## Canis lupus ADAM10 ADAM metallopeptidase domain 10

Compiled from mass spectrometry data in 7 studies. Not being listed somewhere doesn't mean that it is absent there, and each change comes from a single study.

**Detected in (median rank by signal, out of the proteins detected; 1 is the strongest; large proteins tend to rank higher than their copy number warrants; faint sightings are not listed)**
* mammary tumor [#1300 of 2000 (1 study)]
* endothelial colony-forming cells [#2600 of 7200 (1 study)]

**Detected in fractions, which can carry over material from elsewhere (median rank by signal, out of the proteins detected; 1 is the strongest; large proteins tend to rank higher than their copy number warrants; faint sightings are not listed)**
* MDCK cells, extracellular vesicles [#51 of 680 (2 studies, 19 to 83)]
* dog uterine stromal cells, extracellular vesicles [#130 of 2200 (1 study)]
* cecum, mucus [#770 of 2700 (1 study)]

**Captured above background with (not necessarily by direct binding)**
* claudin 11 pull-down vs GFP alone, in anti-GFP pull-downs from MDCK-C7 cells expressing tagged human claudins or GFP: 3.1-fold (n=4)
* claudin 12 pull-down vs GFP alone, in anti-GFP pull-downs from MDCK-C7 cells expressing tagged human claudins or GFP: 7.1-fold (n=4)
* claudin 5 pull-down vs GFP alone, in anti-GFP pull-downs from MDCK-C7 cells expressing tagged human claudins or GFP: 2.8-fold (n=4)